## Protein abundance in unpolarized human THP-1-derived macrophages (rows 1–245 of 4916)

THP-1 is a human acute monocytic leukemia cell line that can be differentiated into macrophage-like cells in culture. Here the differentiated cells were left without any polarizing stimulus (the M0 state) and their whole-cell proteome was measured by label-free mass spectrometry. They served as the baseline for comparison with cells polarized toward M1 and several M2 subtypes.

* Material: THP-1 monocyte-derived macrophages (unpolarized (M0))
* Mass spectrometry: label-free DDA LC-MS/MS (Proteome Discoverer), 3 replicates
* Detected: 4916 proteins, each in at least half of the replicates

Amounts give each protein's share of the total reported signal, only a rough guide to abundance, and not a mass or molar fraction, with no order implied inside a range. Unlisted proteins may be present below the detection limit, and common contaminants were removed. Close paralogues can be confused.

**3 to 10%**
Gene	Accession
H4C1	P62805

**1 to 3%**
Symbol	Accession
H2AC20	Q16777
H2BC18	Q5QNW6
HSP90AB1	P08238

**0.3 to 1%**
Gene name	Protein id
ACTN1	P12814
ALDOA	P04075
ATP5F1B	P06576
CALR	P27797
CFL1	P23528
CLTC	Q00610
EEF2	P13639
ENO1	P06733
GAPDH	P04406
GSN	P06396
HNRNPA2B1	P22626
HNRNPK	P61978
HNRNPU	Q00839
HSP90AA1	P07900
HSP90B1	P14625
HSPA5	P11021
HSPA8	P11142
HSPB1	P04792
HSPD1	P10809
IPO5	O00410
LCP1	P13796
LDHA	P00338
LDHB	P07195
MSN	P26038
MYH9	P35579
NCL	P19338
P4HB	P07237
PDIA3	P30101
PFN1	P07737
PGK1	P00558
PKM	P14618
PPIA	P62937
RPS27A	P62979
RPS3A	P61247
TLN1	Q9Y490
TUBA1C	Q9BQE3

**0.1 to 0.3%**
Gene	Accession
ACLY	P53396
ACTN4	O43707
ACTR2	P61160
ACTR3	P61158
AHNAK	Q09666
ANXA4	P09525
ANXA5	P08758
ANXA6	P08133
ARF1	P84077
ARHGDIB	P52566
ARPC1B	O15143
ARPC2	O15144
ATP1A1	P05023
ATP5F1A	P25705
CA2	P00918
CANX	P27824
CAPG	P40121
CAPZA1	P52907
CAT	P04040
CCT2	P78371
CCT3	P49368
CCT5	P48643
CCT6A	P40227
CCT7	Q99832
CCT8	P50990
CES1	P23141
CLIC1	O00299
COPA	P53621
CORO1A	P31146
DDX5	P17844
DHX9	Q08211
DYNC1H1	Q14204
EEF1G	P26641
EIF4A1	P60842
EPRS1	P07814
FABP4	P15090
FABP5	Q01469
FASN	P49327
FERMT3	Q86UX7
FSCN1	Q16658
GANAB	Q14697
GDI2	P50395
GLO1	Q04760
GPI	P06744
GSTP1	P09211
H1-3	P16402
H1-5	P16401
HADHA	P40939
HMGA1	P17096
HMGB1	P09429
HNRNPA1	P09651
HNRNPA3	P51991
HNRNPC	P07910
HNRNPD	Q14103
HNRNPH1	P31943
HNRNPL	P14866
HNRNPM	P52272
HSPA4	P34932
HSPA9	P38646
HSPE1	P61604
HYOU1	Q9Y4L1
IDH2	P48735
ILF3	Q12906
IQGAP1	P46940
ITGB2	P05107
LGALS1	P09382
LMAN2	Q12907
LMNA	P02545
LMNB1	P20700
LRPPRC	P42704
MDH1	P40925
MDH2	P40926
MYL6	P60660
NME1	P15531
NONO	Q15233
NPM1	P06748
PARK7	Q99497
PARP1	P09874
PDIA4	P13667
PDIA6	Q15084
PGAM1	P18669
PGD	P52209
PNP	P00491
PPIB	P23284
PRDX1	Q06830
PRDX6	P30041
PRKDC	P78527
PSAP	P07602
PTBP1	P26599
PTMA	P06454
RAB1A	P62820
RAC2	P15153
RACK1	P63244
RAN	P62826
RNH1	P13489
RPL3	P39023
RPL4	P36578
RPL5	P46777
RPL7A	P62424
RPL8	P62917
RPLP0	P05388
RPN1	P04843
RPS2	P15880
RPS3	P23396
RPS4X	P62701
RPS9	P46781
S100A11	P31949
S100A4	P26447
SAMHD1	Q9Y3Z3
SEPTIN9	Q9UHD8
SFPQ	P23246
SLC25A3	Q00325
SLC25A6	P12236
SMARCC2	Q8TAQ2
STIP1	P31948
SYNCRIP	O60506
TAGLN2	P37802
TALDO1	P37837
TBRG4	Q969Z0
TCP1	P17987
TKT	P29401
TPI1	P60174
TPM4	P67936
TRIM4	Q9C037
TUBB	P07437
TUFM	P49411
TXN	P10599
UBA1	P22314
VARS1	P26640
VCL	P18206
VCP	P55072
VIM	P08670
WDR1	O75083
XRCC5	P13010
XRCC6	P12956
YWHAE	P62258
YWHAZ	P63104
ZMPSTE24	O75844

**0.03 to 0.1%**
Gene	Protein id
AARS1	P49588
AK2	P54819
ANXA1	P04083
ATP2A2	P16615
BAZ1B	Q9UIG0
CALM3	P0DP25
CAPZB	P47756
CCT4	P50991
DBI	P07108
DDX39B	Q13838
DDX3X	O00571
ERP29	P30040
FUS	P35637
G6PD	P11413
GPX1	P07203
GSTO1	P78417
HADHB	P55084
HCLS1	P14317
HDGF	P51858
HSPH1	Q92598
INPP5D	Q92835
KHSRP	Q92945
KPNB1	Q14974
LAP3	P28838
LTA4H	P09960
MACROH2A1	O75367
MPST	P25325
MRPL15	Q9P015
PA2G4	Q9UQ80
PABPC4	Q13310
PCBP1	Q15365
PDCD6IP	Q8WUM4
PLEC	Q15149
PLIN3	O60664
PPP2R1A	P30153
PRDX2	P32119
PRKCSH	P14314
PSME1	Q06323
PYGL	P06737
RAB7A	P51149
RBMX	P38159
RNPEP	Q9H4A4
RPL12	P30050
RPL18	Q07020
RPL6	Q02878
RPL7	P18124
RPLP2	P05387
RPS11	P62280
RPS12	P25398
RPS14	P62263
RPS16	P62249
RPS18	P62269
RPS19	P39019
RPS6	P62753
RPS7	P62081
RPS8	P62241
RPSA	P08865
SERBP1	Q8NC51
SND1	Q7KZF4
TPM3	P06753
VASP	P50552
VDAC1	P21796
WARS1	P23381
YARS1	P54577
YBX1	P67809
YWHAG	P61981
YWHAQ	P27348

Glycolytic enzymes (PKM, ENO1, ALDOA, PGK1, GAPDH, LDHA), chaperones (HSP90AB1, HSPA8, HSPA5) and histones lead the list. Actin-cytoskeleton proteins typical of motile myeloid cells, including plastin-2 (LCP1), moesin, cofilin-1, talin-1 and gelsolin, are also among the most abundant. The actin signal is attributed to the cardiac isoform ACTC1, probably because peptides shared among actin isoforms were assigned to it. The three replicates are repeated LC-MS/MS runs of a single sample, not independent cultures.